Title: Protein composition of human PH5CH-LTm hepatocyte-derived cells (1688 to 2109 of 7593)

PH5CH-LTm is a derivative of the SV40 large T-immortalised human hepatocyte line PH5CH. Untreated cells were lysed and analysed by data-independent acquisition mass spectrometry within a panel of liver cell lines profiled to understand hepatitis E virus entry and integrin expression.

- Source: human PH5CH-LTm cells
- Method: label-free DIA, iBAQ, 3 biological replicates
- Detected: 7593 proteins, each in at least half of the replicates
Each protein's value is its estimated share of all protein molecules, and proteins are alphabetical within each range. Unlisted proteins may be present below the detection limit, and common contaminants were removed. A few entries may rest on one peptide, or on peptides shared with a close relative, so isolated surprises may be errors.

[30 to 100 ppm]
Long-chain-fatty-acid--CoA ligase 4 (ACSL4); Alpha-adducin (ADD1); Adenosine kinase (ADK); Alkyldihydroxyacetonephosphate synthase, peroxisomal (AGPS); Adenylate kinase isoenzyme 5 (AK5); Aldehyde dehydrogenase, mitochondrial (ALDH2); Amphiphysin (AMPH); AP-1 complex subunit sigma-1A (AP1S1); AP-3 complex subunit mu-1 (AP3M1); Acylamino-acid-releasing enzyme (APEH); Apolipoprotein E (APOE); MICOS complex subunit MIC26 (APOO); Arfaptin-1 (ARFIP1); ADP-ribosylation factor-like protein 8B (ARL8B); Histone chaperone ASF1B (ASF1B); Tether containing UBX domain for GLUT4 (ASPSCR1); V-type proton ATPase subunit F (ATP6V1F).
Bromodomain-containing protein 4 (BRD4); Uncharacterized protein C6orf132 (C6orf132); Adenylyl cyclase-associated protein 2 (CAP2); Cysteine--tRNA ligase, cytoplasmic (CARS1); Coiled-coil and C2 domain-containing protein 1A (CC2D1A); PAT complex subunit CCDC47 (CCDC47); CD9 antigen (CD9); Cdc42 effector protein 1 (CDC42EP1); Cyclin-dependent kinase 11B (CDK11B); Cyclin-dependent kinase 4 (CDK4); CUGBP Elav-like family member 1 (CELF1); Charged multivesicular body protein 1b (CHMP1B); Charged multivesicular body protein 3 (CHMP3); Charged multivesicular body protein 4a (CHMP4A); Putative lipid scramblase CLPTM1 (CLPTM1); ATP-dependent clpX-like chaperone, mitochondrial (CLPX); COX assembly mitochondrial protein homolog (CMC1).
CCHC-type zinc finger nucleic acid binding protein (CNBP); Bifunctional coenzyme A synthase (COASY); COMM domain-containing protein 5 (COMMD5); Catechol O-methyltransferase (COMT); Cleavage and polyadenylation specificity factor subunit 3 (CPSF3); Casein kinase I isoform alpha (CSNK1A1); Casein kinase II subunit alpha' (CSNK2A2); Lysosomal protective protein (CTSA); Cullin-4B (CUL4B); Cytoplasmic FMR1-interacting protein 1 (CYFIP1); Lanosterol 14-alpha demethylase (CYP51A1); ATP-dependent RNA helicase DHX30 (DHX30); Exosome complex exonuclease RRP44 (DIS3); Dihydrolipoyllysine-residue acetyltransferase component of pyruvate dehydrogenase complex, mitochondrial (DLAT); Dynein axonemal assembly factor 5 (DNAAF5); DnaJ homolog subfamily C member 2 (DNAJC2); DnaJ homolog subfamily C member 3 (DNAJC3).
Developmentally-regulated GTP-binding protein 2 (DRG2); D-aminoacyl-tRNA deacylase 1 (DTD1); Dual specificity protein phosphatase 23 (DUSP23); Enhancer of mRNA-decapping protein 4 (EDC4); Epidermal growth factor receptor (EGFR); Translation initiation factor eIF2B subunit beta (EIF2B2); Translation initiation factor eIF2B subunit epsilon (EIF2B5); Transcription and mRNA export factor ENY2 (ENY2); Epidermal growth factor receptor substrate 15-like 1 (EPS15L1); Erlin-1 (ERLIN1); Persulfide dioxygenase ETHE1, mitochondrial (ETHE1); Exosome complex component CSL4 (EXOSC1); Exosome complex component RRP43 (EXOSC8); Acyl-CoA 6-desaturase (FADS2); Pre-mRNA 3'-end-processing factor FIP1 (FIP1L1); Peptidyl-prolyl cis-trans isomerase FKBP9 (FKBP9); Protein flightless-1 homolog (FLII).
Lysosomal acid glucosylceramidase (GBA1); Stalled ribosome sensor GCN1 (GCN1); Glutamine--fructose-6-phosphate aminotransferase [isomerizing] 1 (GFPT1); Gamma-glutamyl hydrolase (GGH); DNA replication complex GINS protein SLD5 (GINS4); Glucosamine 6-phosphate N-acetyltransferase (GNPNAT1); Glycogen synthase kinase-3 beta (GSK3B); Hepatocyte growth factor-regulated tyrosine kinase substrate (HGS); Heme oxygenase 1 (HMOX1); Heterogeneous nuclear ribonucleoprotein U-like protein 1 (HNRNPUL1); Very-long-chain 3-oxoacyl-CoA reductase (HSD17B12); Heat shock 70 kDa protein 4L (HSPA4L); Huntingtin-interacting protein K (HYPK); DNA-binding protein inhibitor ID-1 (ID1); Isopentenyl-diphosphate Delta-isomerase 1 (IDI1); Intraflagellar transport protein 27 homolog (IFT27); Inhibitor of nuclear factor kappa-B kinase-interacting protein (IKBIP).
Importin-4 (IPO4); Integrin alpha-3 (ITGA3); Tyrosine-protein kinase JAK1 (JAK1); Alpha-ketoglutarate dehydrogenase component 4 (KGD4); Kinesin-like protein KIF11 (KIF11); Kinesin-like protein KIF2C (KIF2C); Importin subunit alpha-7 (KPNA6); Ribosomal biogenesis protein LAS1L (LAS1L); LIM domain and actin-binding protein 1 (LIMA1); Protein LLP homolog (LLPH); Protein ERGIC-53 (LMAN1); LIM domain only protein 7 (LMO7); Lipoma-preferred partner (LPP); Alpha-2-macroglobulin receptor-associated protein (LRPAP1); Leucine-rich repeat-containing protein 40 (LRRC40); Protein LSM12 (LSM12); Protein LZIC (LZIC).
Microtubule-associated protein 1B (MAP1B); Dual specificity mitogen-activated protein kinase kinase 1 (MAP2K1); Dual specificity mitogen-activated protein kinase kinase 3 (MAP2K3); MAP7 domain-containing protein 1 (MAP7D1); Methyl-CpG-binding domain protein 3 (MBD3); Chromatin modification-related protein MEAF6 (MEAF6); Mitochondrial ribosome and complex I assembly factor AltMIEF1 (MIEF1); Migration and invasion enhancer 1 (MIEN1); Mortality factor 4-like protein 2 (MORF4L2); Helicase MOV-10 (MOV10); Large ribosomal subunit protein uL1m (MRPL1); Large ribosomal subunit protein uL13m (MRPL13); Large ribosomal subunit protein uL22m (MRPL22); Large ribosomal subunit protein mL38 (MRPL38); Large ribosomal subunit protein mL45 (MRPL45); Large ribosomal subunit protein mL54 (MRPL54); Small ribosomal subunit protein uS11m (MRPS11).
Large ribosomal subunit protein mL66 (MRPS18A); Small ribosomal subunit protein mS40 (MRPS18B); Small ribosomal subunit protein mS25 (MRPS25); Small ribosomal subunit protein mS26 (MRPS26); Small ribosomal subunit protein uS9m (MRPS9); Unconventional myosin-Ib (MYO1B); BOS complex subunit NCLN (NCLN); Protein NDRG3 (NDRG3); NADH dehydrogenase [ubiquinone] 1 alpha subcomplex subunit 13 (NDUFA13); NADH dehydrogenase [ubiquinone] 1 alpha subcomplex subunit 8 (NDUFA8); NADH dehydrogenase [ubiquinone] 1 beta subcomplex subunit 3 (NDUFB3); NADH dehydrogenase [ubiquinone] iron-sulfur protein 8, mitochondrial (NDUFS8); Negative elongation factor E (NELFE); NFU1 iron-sulfur cluster scaffold homolog, mitochondrial (NFU1); MKI67 FHA domain-interacting nucleolar phosphoprotein (NIFK); Protein NipSnap homolog 1 (NIPSNAP1); Neurolysin, mitochondrial (NLN).
Nucleoside diphosphate kinase homolog 7 (NME7); RNA-binding protein NOB1 (NOB1); Nucleoplasmin-3 (NPM3); Nuclear receptor 2C2-associated protein (NR2C2AP); Nardilysin (NRDC); Cytosolic purine 5'-nucleotidase (NT5C2); Nucleobindin-1 (NUCB1); Nucleobindin-2 (NUCB2); Nuclear pore complex protein Nup214 (NUP214); Nucleoporin p54 (NUP54); Nuclear pore complex protein Nup98-Nup96 (NUP98); 2-oxoglutarate dehydrogenase complex component E1 (OGDH); UDP-N-acetylglucosamine--peptide N-acetylglucosaminyltransferase 110 kDa subunit (OGT); Oligosaccharyltransferase complex subunit OSTC (OSTC); Osteoclast-stimulating factor 1 (OSTF1); Polyadenylate-binding protein-interacting protein 1 (PAIP1); Serine/threonine-protein kinase PAK 1 (PAK1).
Bifunctional 3'-phosphoadenosine 5'-phosphosulfate synthase 1 (PAPSS1); Alpha-parvin (PARVA); Pyruvate carboxylase, mitochondrial (PC); 2',5'-phosphodiesterase 12 (PDE12); Peflin (PEF1); Pescadillo homolog (PES1); Phosphoglucomutase-1 (PGM1); Glycerol-3-phosphate phosphatase (PGP); Procollagen-lysine,2-oxoglutarate 5-dioxygenase 1 (PLOD1); Pyridoxal phosphate homeostasis protein (PLPBP); Polymerase delta-interacting protein 2 (POLDIP2); Peptidyl-prolyl cis-trans isomerase-like 3 (PPIL3); E3 ubiquitin-protein ligase PPP1R11 (PPP1R11); Phostensin (PPP1R18); Serine/threonine-protein phosphatase 2A 56 kDa regulatory subunit delta isoform (PPP2R5D); Protein phosphatase 3 catalytic subunit alpha (PPP3CA); PRA1 family protein 2 (PRAF2).
cAMP-dependent protein kinase catalytic subunit alpha (PRKACA); cAMP-dependent protein kinase type II-alpha regulatory subunit (PRKAR2A); U4/U6 small nuclear ribonucleoprotein Prp3 (PRPF3); U4/U6 small nuclear ribonucleoprotein Prp31 (PRPF31); U4/U6 small nuclear ribonucleoprotein Prp4 (PRPF4); Protein PRRC1 (PRRC1); Proteasome subunit beta type-8 (PSMB8); Proteasome subunit beta type-9 (PSMB9); Proteasome assembly chaperone 2 (PSMG2); Tyrosine-protein phosphatase non-receptor type 11 (PTPN11); Peptidyl-tRNA hydrolase 2, mitochondrial (PTRH2); Pyrroline-5-carboxylate reductase 1, mitochondrial (PYCR1); Queuosine 5'-phosphate N-glycosylase/hydrolase (QNG1); Ras-related protein Rab-9A (RAB9A); Double-strand-break repair protein rad21 homolog (RAD21); UV excision repair protein RAD23 homolog A (RAD23A); Ras-related protein Ral-A (RALA).
Rap1 GTPase-GDP dissociation stimulator 1 (RAP1GDS1); Ribonucleoprotein PTB-binding 1 (RAVER1); Splicing factor 45 (RBM17); RNA-binding protein 4 (RBM4); RNA-binding motif, single-stranded-interacting protein 2 (RBMS2); Retinol dehydrogenase 11 (RDH11); Regulator of G-protein signaling 10 (RGS10); RecQ-mediated genome instability protein 2 (RMI2); E3 ubiquitin-protein ligase BRE1B (RNF40); RNA-binding protein RO60 (RO60); Putative ribosomal protein uL10-like (RPLP0P6); Ras-related protein R-Ras (RRAS); Ras-related protein R-Ras2 (RRAS2); RRP12-like protein (RRP12); Replication termination factor 2 (RTF2); Runt-related transcription factor 2 (RUNX2); Scaffold attachment factor B1 (SAFB).
Small COPII coat GTPase SAR1B (SAR1B); Sec1 family domain-containing protein 1 (SCFD1); Protein scribble homolog (SCRIB); 45 kDa calcium-binding protein (SDF4); Protein SEC13 homolog (SEC13); SEC23-interacting protein (SEC23IP); Protein transport protein Sec61 subunit alpha isoform 1 (SEC61A1); Translocation protein SEC62 (SEC62); Selenide, water dikinase 1 (SEPHS1); Septin-10 (SEPTIN10); Splicing factor 3B subunit 5 (SF3B5); SH3 domain-containing kinase-binding protein 1 (SH3KBP1); Superkiller complex protein 8 (SKIC8); Tricarboxylate transport protein, mitochondrial (SLC25A1); Mitochondrial glutamate carrier 1 (SLC25A22); ADP/ATP translocase 1 (SLC25A4); Adenosine 3'-phospho 5'-phosphosulfate transporter 1 (SLC35B2).
U5 small nuclear ribonucleoprotein 40 kDa protein (SNRNP40); Sorting nexin-5 (SNX5); Signal peptidase complex subunit 1 (SPCS1); Sepiapterin reductase (SPR); Signal transducer and activator of transcription 3 (STAT3); Double-stranded RNA-binding protein Staufen homolog 2 (STAU2); Syntaxin-8 (STX8); Succinate--CoA ligase [GDP-forming] subunit beta, mitochondrial (SUCLG2); Transcription elongation factor SPT4 (SUPT4H1); Switch-associated protein 70 (SWAP70); Synaptophysin-like protein 1 (SYPL1); Threonine--tRNA ligase 2, cytoplasmic (TARS3); FAST kinase domain-containing protein 4 (TBRG4); Transcription elongation factor A protein 2 (TCEA2); Transcription elongation factor A protein-like 4 (TCEAL4); Dimethyladenosine transferase 2, mitochondrial (TFB2M); TGF-beta receptor type-2 (TGFBR2).
THO complex subunit 3 (THOC3); Thimet oligopeptidase (THOP1); Tight junction protein 1 (TJP1); Transmembrane 9 superfamily member 3 (TM9SF3); Transmembrane emp24 domain-containing protein 1 (TMED1); Porimin (TMEM123); Transmembrane protein 230 (TMEM230); Dolichyl-diphosphooligosaccharide--protein glycosyltransferase subunit TMEM258 (TMEM258); 182 kDa tankyrase-1-binding protein (TNKS1BP1); Tensin-3 (TNS3); Quinone oxidoreductase PIG3 (TP53I3); Tropomyosin beta chain (TPM2); Tripeptidyl-peptidase 2 (TPP2); Translin-associated protein X (TSNAX); U5 small nuclear ribonucleoprotein TSSC4 (TSSC4); Tubulin--tyrosine ligase-like protein 12 (TTLL12); Ubiquitin-like modifier-activating enzyme 6 (UBA6).
Ubiquitin-conjugating enzyme E2 E3 (UBE2E3); UDP-glucose:glycoprotein glucosyltransferase 1 (UGGT1); Protein unc-45 homolog A (UNC45A); Cytochrome b-c1 complex subunit 6, mitochondrial (UQCRH); Unhealthy ribosome biogenesis protein 2 homolog (URB2); Ubiquitin carboxyl-terminal hydrolase 39 (USP39); Ubiquitin carboxyl-terminal hydrolase 7 (USP7); U3 small nucleolar RNA-associated protein 14 homolog A (UTP14A); U3 small nucleolar RNA-associated protein 18 homolog (UTP18); Actin-binding protein WASF2 (WASF2); Transcriptional coactivator YAP1 (YAP1); YTH domain-containing family protein 2 (YTHDF2); Zinc finger CCCH-type antiviral protein 1 (ZC3HAV1); CAAX prenyl protease 1 homolog (ZMPSTE24); Zinc finger protein 444 (ZNF444); Zinc finger protein 692 (ZNF692); Zinc finger protein ZPR1 (ZPR1).
Zinc finger Ran-binding domain-containing protein 2 (ZRANB2).

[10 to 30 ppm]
L-aminoadipate-semialdehyde dehydrogenase-phosphopantetheinyl transferase (AASDHPPT); Acylglycerol kinase, mitochondrial (AGK); RNA demethylase ALKBH5 (ALKBH5); ADP-ribosylation factor GTPase-activating protein 2 (ARFGAP2); Rho guanine nucleotide exchange factor 1 (ARHGEF1); ATP synthase F(0) complex subunit k, mitochondrial (ATP5MK); Breast cancer anti-estrogen resistance protein 1 (BCAR1); Myc box-dependent-interacting protein 1 (BIN1); Vesicle transport protein SEC20 (BNIP1); Copper chaperone for superoxide dismutase (CCS); CD63 antigen (CD63); Cyclin-dependent kinase 6 (CDK6); COX assembly mitochondrial protein 2 homolog (CMC2); Calponin-1 (CNN1); CCR4-NOT transcription complex subunit 3 (CNOT3); COP9 signalosome complex subunit 5 (COPS5); Copine-8 (CPNE8); Catenin beta-1 (CTNNB1); Cullin-2 (CUL2); m7GpppX diphosphatase (DCPS); Dynactin subunit 4 (DCTN4); Dynactin subunit 5 (DCTN5); Deoxyribonuclease-2-alpha (DNASE2).
Aspartyl aminopeptidase (DNPEP); Dolichol-phosphate mannosyltransferase subunit 1 (DPM1); Eukaryotic translation initiation factor 4E type 2 (EIF4E2); ER membrane protein complex subunit 1 (EMC1); ER membrane protein complex subunit 4 (EMC4); Alpha-endosulfine (ENSA); ERO1-like protein alpha (ERO1A); Exosome complex component RRP4 (EXOSC2); Protein FAM107B (FAM107B); Constitutive coactivator of PPAR-gamma-like protein 1 (FAM120A); NADPH:adrenodoxin oxidoreductase, mitochondrial (FDXR); pre-rRNA 2'-O-ribose RNA methyltransferase FTSJ3 (FTSJ3); Transcriptional repressor p66-alpha (GATAD2A); Transcriptional repressor p66-beta (GATAD2B); Glutaryl-CoA dehydrogenase, mitochondrial (GCDH); Glycine cleavage system H protein, mitochondrial (GCSH); Mannose-1-phosphate guanylyltransferase catalytic subunit beta (GMPPB); Golgi SNAP receptor complex member 2 (GOSR2); G-patch domain and KOW motifs-containing protein (GPKOW); Estradiol 17-beta-dehydrogenase 11 (HSD17B11); Integrin-linked kinase-associated serine/threonine phosphatase 2C (ILKAP); Isovaleryl-CoA dehydrogenase, mitochondrial (IVD); Kinesin-like protein KIF2A (KIF2A).
Chromosome-associated kinesin KIF4A (KIF4A); Kinesin light chain 1 (KLC1); Kinesin light chain 4 (KLC4); KRR1 small subunit processome component homolog (KRR1); Ragulator complex protein LAMTOR4 (LAMTOR4); La-related protein 4B (LARP4B); Plastin-2 (LCP1); LEM domain-containing protein 2 (LEMD2); Lon protease homolog, mitochondrial (LONP1); Leucine-rich repeat flightless-interacting protein 1 (LRRFIP1); Core histone macro-H2A.2 (MACROH2A2); E3 ubiquitin-protein ligase MARCHF5 (MARCHF5); tRNA (guanine-N(7)-)-methyltransferase (METTL1); Mitochondrial genome maintenance exonuclease 1 (MGME1); Methylated-DNA--protein-cysteine methyltransferase (MGMT); Ubiquitin carboxyl-terminal hydrolase MINDY-3 (MINDY3); Double-strand break repair protein MRE11 (MRE11); Large ribosomal subunit protein uL14m (MRPL14); Large ribosomal subunit protein uL18m (MRPL18); Large ribosomal subunit protein uL4m (MRPL4); Large ribosomal subunit protein uL29m (MRPL47); Large ribosomal subunit protein mL53 (MRPL53); Large ribosomal subunit protein bL9m (MRPL9).
Diphosphomevalonate decarboxylase (MVD); Nuclear cap-binding protein subunit 1 (NCBP1); NADH dehydrogenase [ubiquinone] 1 beta subcomplex subunit 2, mitochondrial (NDUFB2); NADH dehydrogenase [ubiquinone] iron-sulfur protein 5 (NDUFS5); Negative elongation factor A (NELFA); Notchless protein homolog 1 (NLE1); Ribosome biogenesis protein NOP53 (NOP53); Nuclear protein localization protein 4 homolog (NPLOC4); Nuclear mitotic apparatus protein 1 (NUMA1); Protein numb homolog (NUMB); Nuclear pore complex protein Nup50 (NUP50); Nuclear pore complex protein Nup88 (NUP88); Protein O-GlcNAcase (OGA); Opioid growth factor receptor (OGFR); Dynamin-like GTPase OPA1, mitochondrial (OPA1); Prolyl 4-hydroxylase subunit alpha-1 (P4HA1); Prolyl 4-hydroxylase subunit alpha-2 (P4HA2); Choline-phosphate cytidylyltransferase B (PCYT1B); Phosducin-like protein 3 (PDCL3); Retinal rod rhodopsin-sensitive cGMP 3',5'-cyclic phosphodiesterase subunit delta (PDE6D); PDZ and LIM domain protein 4 (PDLIM4); Sister chromatid cohesion protein PDS5 homolog A (PDS5A); Phosphoacetylglucosamine mutase (PGM3).
Phospholipase A-2-activating protein (PLAA); 5'-3' exonuclease PLD3 (PLD3); Serine/threonine-protein kinase PLK1 (PLK1); Mitochondrial-processing peptidase subunit alpha (PMPCA); DNA-directed RNA polymerase II subunit RPB4 (POLR2D); DNA-directed RNA polymerases I, II, and III subunit RPABC2 (POLR2F); Proteasome maturation protein (POMP); Serum paraoxonase/arylesterase 2 (PON2); Inorganic pyrophosphatase 2, mitochondrial (PPA2); RelA-associated inhibitor (PPP1R13L); DNA primase large subunit (PRIM2); Interferon-inducible double-stranded RNA-dependent protein kinase activator A (PRKRA); PSME3-interacting protein (PSME3IP1); Small ribosomal subunit protein mS39 (PTCD3); Prostaglandin reductase 1 (PTGR1); Transcriptional regulator protein Pur-beta (PURB); Pseudouridylate synthase 7 homolog (PUS7); Ras-related protein Rab-32 (RAB32); Ras-related protein Rab-34 (RAB34); Ras association domain-containing protein 2 (RASSF2); RNA-binding protein 10 (RBM10); RNA-binding protein 25 (RBM25); RNA-binding protein 28 (RBM28).
Regulator of microtubule dynamics protein 3 (RMDN3); Reactive oxygen species modulator 1 (ROMO1); Ribosomal protein uL30-like (RPL7L1); Active regulator of SIRT1 (RPS19BP1); Spliceosome associated factor 3, U4/U6 recycling protein (SART3); Secretory carrier-associated membrane protein 4 (SCAMP4); Leukocyte elastase inhibitor (SERPINB1); SLAIN motif-containing protein 2 (SLAIN2); Survival motor neuron protein (SMN1); Smoothelin (SMTN); Vacuolar-sorting protein SNF8 (SNF8); U1 small nuclear ribonucleoprotein C (SNRPC); Dolichyl-diphosphooligosaccharide--protein glycosyltransferase subunit STT3B (STT3B); Succinate--CoA ligase [ADP/GDP-forming] subunit alpha, mitochondrial (SUCLG1); TBC1 domain family member 15 (TBC1D15); Tubulin-specific chaperone E (TBCE); Translocating chain-associated membrane protein 1 (TRAM1); Trafficking protein particle complex subunit 1 (TRAPPC1); Trafficking protein particle complex subunit 5 (TRAPPC5); Thyroid receptor-interacting protein 6 (TRIP6); Elongation factor Ts, mitochondrial (TSFM); Gamma-taxilin (TXLNG); Ubiquitin-associated protein 2 (UBAP2).
Ubiquitin-conjugating enzyme E2 A (UBE2A); Ubiquitin-conjugating enzyme E2 R2 (UBE2R2); Regulator of nonsense transcripts 3B (UPF3B); Ubiquitin carboxyl-terminal hydrolase 9X (USP9X); Vacuolar protein sorting-associated protein 4A (VPS4A); WD repeat-containing protein 82 (WDR82); Exportin-5 (XPO5); Threonylcarbamoyl-AMP synthase (YRDC); Zinc finger CCCH domain-containing protein 14 (ZC3H14); DBIRD complex subunit ZNF326 (ZNF326); Zinc finger protein 428 (ZNF428).